== TG 18:2_36:6 ==

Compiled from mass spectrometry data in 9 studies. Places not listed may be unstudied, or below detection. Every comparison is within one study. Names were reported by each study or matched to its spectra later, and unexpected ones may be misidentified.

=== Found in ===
- blood plasma (Homo sapiens) | 3 studies
- liver (Mus musculus) | 2 studies
- blood serum (Homo sapiens) | 1 study
- umbilical cord blood plasma (Homo sapiens) | 1 study
- liver tumor (Mus musculus) | 1 study

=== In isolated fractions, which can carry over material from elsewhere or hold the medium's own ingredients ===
- SH-SY5Y cells, endolysosomes (Homo sapiens) | 1 study

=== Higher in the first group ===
- bone marrow-derived macrophages from male C57BL/6J mice | TLR2 ligand (48 h) vs no ligand, both preloaded with acetylated LDL | 1.6x (n=4)
- bone marrow-derived macrophages from male C57BL/6J mice | TLR3 ligand (48 h) vs no ligand, both preloaded with acetylated LDL | 4.1x (n=4)
- bone marrow-derived macrophages from male C57BL/6J mice | TLR4 ligand (48 h) vs no ligand, both preloaded with acetylated LDL | 7.9x (n=4)
- bone marrow-derived macrophages from male C57BL/6J mice | TLR7 ligand (48 h) vs no ligand, both preloaded with acetylated LDL | 5.9x (n=4)
- bone marrow-derived macrophages from male C57BL/6J mice | TLR9 ligand (48 h) vs no ligand, both preloaded with acetylated LDL | 1.6x (n=4)

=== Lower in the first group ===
- liver of adult male mice | chronic 10% CCl4 vs olive oil control | 3.2x (n=6)
- liver of adult male mice | acute 5% CCl4 vs olive oil control | 1.6x (n=6)